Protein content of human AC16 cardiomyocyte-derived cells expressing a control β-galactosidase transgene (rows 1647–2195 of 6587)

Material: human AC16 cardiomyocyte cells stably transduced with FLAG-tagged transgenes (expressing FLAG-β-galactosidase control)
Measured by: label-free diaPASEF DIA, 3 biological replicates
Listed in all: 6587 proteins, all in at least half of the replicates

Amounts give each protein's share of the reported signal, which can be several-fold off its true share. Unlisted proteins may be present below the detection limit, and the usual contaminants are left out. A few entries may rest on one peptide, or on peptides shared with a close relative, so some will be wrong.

SPNS1: 120 ppm; NUP188: 120 ppm; SRSF10: 120 ppm; SERPINB1: 120 ppm; OGT: 120 ppm; FAM114A1: 120 ppm; AP3D1: 120 ppm; GLTP: 120 ppm; MRPS27: 120 ppm.
STEAP3: 120 ppm; XPNPEP1: 120 ppm; GIPC1: 120 ppm; TXNDC17: 120 ppm; MTA1: 120 ppm; SGPL1: 120 ppm; AXL: 120 ppm; CFL2: 120 ppm; ERC1: 120 ppm.
PRPF4: 120 ppm; GOSR2: 120 ppm; NCKAP1: 120 ppm; SLC16A1: 120 ppm; CDV3: 120 ppm; ATXN2: 120 ppm; LYAR: 120 ppm; KIF2A: 120 ppm; AIMP2: 120 ppm.
PITPNA: 120 ppm; ZC3HAV1: 120 ppm; CUL3: 110 ppm; NDUFA11: 110 ppm; ADPRS: 110 ppm; MAP7D1: 110 ppm; SRSF5: 110 ppm; GFM1: 110 ppm; OSBP: 110 ppm.
POR: 110 ppm; PFDN4: 110 ppm; IGBP1: 110 ppm; NPTN: 110 ppm; PIN1: 110 ppm; MRPL58: 110 ppm; AGPAT1: 110 ppm; OXSR1: 110 ppm; AGFG1: 110 ppm.
FKBP5: 110 ppm; AP1S1: 110 ppm; PRKAR2A: 110 ppm; CCDC134: 110 ppm; LRRC40: 110 ppm; HGS: 110 ppm; ERGIC3: 110 ppm; SPDL1: 110 ppm; NUBP2: 110 ppm.
PKN2: 110 ppm; MRC2: 110 ppm; MTHFD1L: 110 ppm; NDUFA10: 110 ppm; ABI1: 110 ppm; SELENOI: 110 ppm; NUP54: 110 ppm; FAHD2A: 110 ppm; CDH2: 110 ppm.
USP39: 110 ppm; VPS45: 110 ppm; STAT3: 110 ppm; SLC38A2: 110 ppm; OPA1: 110 ppm; DBN1: 110 ppm; SMAD2: 110 ppm; GMPPB: 110 ppm; NUSAP1: 110 ppm.
TWF1: 110 ppm; QTRT1: 110 ppm; STK26: 110 ppm; SEPHS1: 110 ppm; TFAM: 110 ppm; SYNGR1: 110 ppm; ADD3: 110 ppm; MORF4L2: 110 ppm; PPIC: 110 ppm.
KYAT3: 110 ppm; UBL4A: 110 ppm; RBM17: 110 ppm; SH3GLB1: 110 ppm; ADISSP: 110 ppm; TSG101: 110 ppm; GPKOW: 110 ppm; PLK1: 110 ppm; SAMHD1: 110 ppm.
NFATC2IP: 110 ppm; VKORC1L1: 110 ppm; ALDH1L2: 110 ppm; NELFE: 110 ppm; LPCAT3: 110 ppm; XPO5: 110 ppm; GINS2: 110 ppm; PTDSS1: 110 ppm; S100A16: 110 ppm.
DFFA: 110 ppm; RPS29: 110 ppm; LIMS1: 110 ppm; CFAP20: 110 ppm; FTO: 110 ppm; DDX47: 110 ppm; PDPR: 110 ppm; PDS5A: 110 ppm; PRKCA: 110 ppm.
NELFCD: 110 ppm; GFUS: 110 ppm; CMC1: 110 ppm; LSS: 110 ppm; KPNA4: 110 ppm; SMARCA4: 110 ppm; PRRC2C: 110 ppm; HNRNPUL2: 110 ppm; CSK: 110 ppm.
GSTK1: 110 ppm; RTF1: 110 ppm; SNAPIN: 110 ppm; NFIA: 110 ppm; YIPF5: 110 ppm; VMA21: 110 ppm; GOLGA2: 110 ppm; COA3: 110 ppm; OSBPL9: 110 ppm.
PIGU: 110 ppm; THUMPD1: 110 ppm; FSTL1: 110 ppm; MRPS18B: 110 ppm; DNPEP: 110 ppm; MRPL41: 110 ppm; GTPBP4: 110 ppm; ALG2: 110 ppm; SCAMP4: 110 ppm.
DHFR: 110 ppm; ATOX1: 110 ppm; POLD1: 110 ppm; NUP43: 110 ppm; NAA10: 110 ppm; PPP6R3: 110 ppm; SLC25A10: 110 ppm; MRPS10: 110 ppm; TIMM10: 110 ppm.
ELP3: 110 ppm; THOC3: 110 ppm; COL6A3: 110 ppm; SNTB2: 110 ppm; GNAI3: 100 ppm; SPTLC1: 100 ppm; YIF1B: 100 ppm; ELAC2: 100 ppm; NEK9: 100 ppm.
PAPSS1: 100 ppm; NDRG1: 100 ppm; POLDIP2: 100 ppm; ANXA4: 100 ppm; SRP54: 100 ppm; GHITM: 100 ppm; UBXN7: 100 ppm; NEDD8: 100 ppm; TJP1: 100 ppm.
AQR: 100 ppm; SNX12: 100 ppm; WDR5: 100 ppm; TMEM230: 100 ppm; SNW1: 100 ppm; JAGN1: 100 ppm; CLPB: 100 ppm; ALDH6A1: 100 ppm; SMN1: 100 ppm.
GATAD2A: 100 ppm; CD2AP: 100 ppm; PPP2R2A: 100 ppm; FGF2: 100 ppm; ARPP19: 100 ppm; KRTCAP2: 100 ppm; PARVA: 100 ppm; HSPA14: 100 ppm; PODXL: 100 ppm.
DDRGK1: 100 ppm; SCAF4: 100 ppm; PSMB8: 100 ppm; HK2: 100 ppm; PSMG2: 100 ppm; RBPMS: 100 ppm; SOAT1: 100 ppm; DNAJC11: 100 ppm; MRPL47: 100 ppm.
NCBP2: 100 ppm; GSPT2: 100 ppm; ERG28: 100 ppm; LNPK: 100 ppm; NELFB: 100 ppm; SEPTIN10: 100 ppm; MFSD10: 100 ppm; SMC1A: 100 ppm; PNPT1: 100 ppm.
LAMTOR1: 100 ppm; KTN1: 100 ppm; AKT1S1: 100 ppm; HNRNPLL: 100 ppm; TMTC3: 100 ppm; IDE: 100 ppm; MRPL19: 100 ppm; MRPS18A: 100 ppm; TOR1A: 100 ppm.
SUMO1: 100 ppm; STXBP3: 100 ppm; SHMT1: 100 ppm; GBP1: 100 ppm; CCDC50: 100 ppm; SMARCA5: 100 ppm; AP3B1: 100 ppm; CASP3: 100 ppm; PUS7: 100 ppm.
TMEM214: 100 ppm; CNIH4: 100 ppm; NTPCR: 100 ppm; IVD: 100 ppm; MED16: 100 ppm; SCARB2: 100 ppm; THG1L: 100 ppm; UBR4: 100 ppm; PPP5C: 100 ppm.
PTCD3: 100 ppm; FABP5: 99 ppm; EIF2B2: 99 ppm; DHX30: 99 ppm; ARPC1A: 99 ppm; EPHA2: 99 ppm; MCMBP: 99 ppm; ARL2BP: 99 ppm; PQBP1: 99 ppm.
NOB1: 99 ppm; PGM3: 99 ppm; NDUFAF3: 99 ppm; BACC1: 99 ppm; TARS2: 99 ppm; LCMT1: 99 ppm; WFS1: 99 ppm; AMPD2: 98 ppm; PUM1: 98 ppm.
MAP3K20: 98 ppm; DNAJC2: 98 ppm; LAMB1: 98 ppm; DDX18: 98 ppm; PLCG1: 98 ppm; TGOLN2: 98 ppm; CDC73: 98 ppm; SCFD1: 98 ppm; UNC45A: 98 ppm.
NDUFS7: 97 ppm; UBE2H: 97 ppm; LUC7L3: 97 ppm; PRC1: 97 ppm; SMC3: 97 ppm; TWF2: 97 ppm; RABL3: 97 ppm; DDX19A: 97 ppm; NEU1: 97 ppm.
DCAF7: 97 ppm; UBFD1: 97 ppm; HUWE1: 96 ppm; DAB2: 96 ppm; MOSPD2: 96 ppm; EXOSC8: 96 ppm; HSDL1: 96 ppm; LMAN2L: 96 ppm; TRIR: 96 ppm.
PMVK: 96 ppm; ATP2B4: 96 ppm; VRK1: 96 ppm; POLR2H: 96 ppm; IMPA1: 96 ppm; ALKBH5: 96 ppm; SPATS2L: 96 ppm; METAP2: 95 ppm; MAPK3: 95 ppm.
WDR82: 95 ppm; VAMP7: 95 ppm; MAPK14: 95 ppm; NLN: 95 ppm; LGALS3BP: 95 ppm; APOO: 95 ppm; HBS1L: 95 ppm; NAE1: 95 ppm; IRF3: 95 ppm.
TOM1: 95 ppm; ATAD1: 95 ppm; MRPS15: 95 ppm; AP3M1: 95 ppm; GBA1: 95 ppm; MT-ND4: 95 ppm; SLAIN2: 95 ppm; MRPS26: 95 ppm; PPP4R1: 95 ppm.
HERC4: 94 ppm; EMC4: 94 ppm; NUP153: 94 ppm; AUP1: 94 ppm; ADAR: 94 ppm; TSNAX: 94 ppm; XPO7: 94 ppm; SPC24: 94 ppm; NRBP1: 94 ppm.
NRAS: 94 ppm; DRG2: 94 ppm; FLOT2: 94 ppm; PAWR: 94 ppm; DIMT1: 94 ppm; PRCP: 94 ppm; MRPL43: 94 ppm; SPAG9: 94 ppm; RAB23: 94 ppm.
KIFBP: 94 ppm; LUZP1: 93 ppm; TOR1AIP2: 93 ppm; ESYT2: 93 ppm; UBE2T: 93 ppm; GMPPA: 93 ppm; SWAP70: 93 ppm; PURB: 93 ppm; MAD2L1: 93 ppm.
CCAR1: 93 ppm; NDRG3: 93 ppm; UQCRQ: 93 ppm; RAD50: 93 ppm; FIP1L1: 92 ppm; CYP51A1: 92 ppm; MRPS28: 92 ppm; NCSTN: 92 ppm; ALDH3A2: 92 ppm.
RIC8A: 92 ppm; MRPL37: 92 ppm; ABCF3: 92 ppm; HMGCL: 92 ppm; PES1: 92 ppm; ARHGEF1: 92 ppm; UBA6: 92 ppm; MRPL50: 92 ppm; MCRIP1: 92 ppm.
RRAS: 92 ppm; KIF4A: 92 ppm; ROCK2: 92 ppm; TMED1: 92 ppm; BYSL: 91 ppm; CYB5A: 91 ppm; NXN: 91 ppm; CEP170: 91 ppm; AKAP17A: 91 ppm.
CDKN2A: 91 ppm; MRPL4: 91 ppm; FLYWCH1: 91 ppm; CSPG4: 91 ppm; LRPAP1: 91 ppm; RAB35: 91 ppm; BNIP1: 91 ppm; RIPK1: 91 ppm; GRWD1: 91 ppm.
NUDT1: 90 ppm; FKBP9: 90 ppm; CHMP3: 90 ppm; MRPL11: 90 ppm; SEC24D: 90 ppm; RHOT2: 90 ppm; SEC23IP: 90 ppm; SEC16A: 90 ppm; ALDH1B1: 90 ppm.
CHMP2A: 90 ppm; PTRH2: 90 ppm; NDUFB5: 90 ppm; NIT2: 90 ppm; NDUFB9: 90 ppm; ABHD12: 89 ppm; COX7B: 89 ppm; UCHL3: 89 ppm; WBP11: 89 ppm.
TUBA1A: 89 ppm; HIP1R: 89 ppm; CDK5RAP3: 89 ppm; TNFAIP2: 89 ppm; NUMB: 89 ppm; NHLRC2: 89 ppm; GALM: 89 ppm; GOLGA3: 89 ppm; TMEM245: 89 ppm.
ATG4B: 89 ppm; PTK2: 89 ppm; ORMDL2: 89 ppm; AAGAB: 89 ppm; KIF23: 89 ppm; FAH: 89 ppm; COPG2: 89 ppm; CAT: 88 ppm; PHPT1: 88 ppm.
PPFIBP1: 88 ppm; CPPED1: 88 ppm; AAMDC: 88 ppm; DNAJC3: 88 ppm; MRPS17: 88 ppm; THOC2: 88 ppm; ACIN1: 88 ppm; NEDD4: 88 ppm; DNM1: 88 ppm.
MTX2: 88 ppm; RBFOX2: 88 ppm; TRIP12: 88 ppm; GLB1: 88 ppm; CDC20: 88 ppm; MRPS31: 88 ppm; SUCLA2: 88 ppm; LGMN: 88 ppm; MBD3: 87 ppm.
CTBP1: 87 ppm; FKBP11: 87 ppm; MRFAP1: 87 ppm; YARS2: 87 ppm; FHOD1: 87 ppm; ERCC6L: 87 ppm; CPSF3: 87 ppm; ARFGEF2: 87 ppm; COPS6: 87 ppm.
MRPL1: 87 ppm; NBN: 87 ppm; SCYL2: 87 ppm; HMOX1: 87 ppm; PRPSAP1: 87 ppm; SH2D4A: 87 ppm; SMARCE1: 87 ppm; LLGL1: 86 ppm; UBL5: 86 ppm.
NEDD4L: 86 ppm; ECE1: 86 ppm; POLR2E: 86 ppm; DTD1: 86 ppm; CTSC: 86 ppm; ARGLU1: 86 ppm; LARP4B: 86 ppm; MRPL46: 86 ppm; HSDL2: 86 ppm.
LSM14A: 86 ppm; TBL1XR1: 86 ppm; TP53BP1: 86 ppm; SPART: 86 ppm; STX4: 85 ppm; PSEN1: 85 ppm; RALB: 85 ppm; BCAT2: 85 ppm; PVR: 85 ppm.
MACF1: 85 ppm; DDX50: 85 ppm; CDK11B: 85 ppm; CDC42EP1: 85 ppm; TRIOBP: 85 ppm; IDI1: 85 ppm; TLE3: 85 ppm; SNX9: 85 ppm; PTGES2: 85 ppm.
CTNNA2: 85 ppm; LIG1: 85 ppm; TOR1B: 85 ppm; MRPL54: 85 ppm; UTP20: 85 ppm; RELA: 85 ppm; SDC4: 85 ppm; KNSTRN: 85 ppm; RAVER1: 85 ppm.
TAP1: 85 ppm; MRPL21: 85 ppm; TXNRD2: 84 ppm; NIPSNAP2: 84 ppm; BCAS2: 84 ppm; RMDN1: 84 ppm; CHTOP: 84 ppm; UHRF1: 84 ppm; FECH: 84 ppm.
MTX1: 84 ppm; A0A0B4J2D5: 84 ppm; MRRF: 84 ppm; CSTF2: 84 ppm; MRPL53: 84 ppm; CYB5R1: 84 ppm; UBA3: 84 ppm; RAB34: 84 ppm; MRPS25: 84 ppm.
MRPL24: 84 ppm; SORD: 84 ppm; KPNA1: 84 ppm; RANBP9: 84 ppm; PDLIM2: 84 ppm; LAS1L: 84 ppm; WASF2: 84 ppm; TBL2: 84 ppm; KIF21A: 84 ppm.
SNAP23: 84 ppm; WDR44: 84 ppm; ACOT2: 84 ppm; GNA13: 84 ppm; BID: 84 ppm; NPC1: 83 ppm; SCPEP1: 83 ppm; NDUFC2: 83 ppm; HTRA2: 83 ppm.
CDK9: 83 ppm; PAPOLA: 83 ppm; WASHC4: 83 ppm; HAGH: 83 ppm; NUCKS1: 83 ppm; NACC1: 83 ppm; MEPCE: 83 ppm; TBCE: 83 ppm; TRMT10C: 83 ppm.
RBM10: 83 ppm; NIPSNAP3A: 83 ppm; PPID: 83 ppm; BPNT1: 83 ppm; SLC4A1AP: 83 ppm; RPP30: 83 ppm; MRPS9: 83 ppm; TRIP10: 83 ppm; EMC8: 82 ppm.
OCRL: 82 ppm; MRPS11: 82 ppm; NIBAN1: 82 ppm; NAA25: 82 ppm; LSG1: 82 ppm; VAC14: 82 ppm; TACO1: 82 ppm; SCAMP2: 82 ppm; ZW10: 82 ppm.
MT-CYB: 82 ppm; BET1: 82 ppm; PPP6C: 82 ppm; MED15: 81 ppm; DLG1: 81 ppm; GMNN: 81 ppm; NAXE: 81 ppm; SNX6: 81 ppm; STK38: 81 ppm.
TPP2: 81 ppm; CMTR1: 81 ppm; POLR2C: 81 ppm; KGD4: 81 ppm; CARM1: 81 ppm; TBCD: 81 ppm; RPL37: 81 ppm; CD151: 81 ppm; TTC9C: 81 ppm.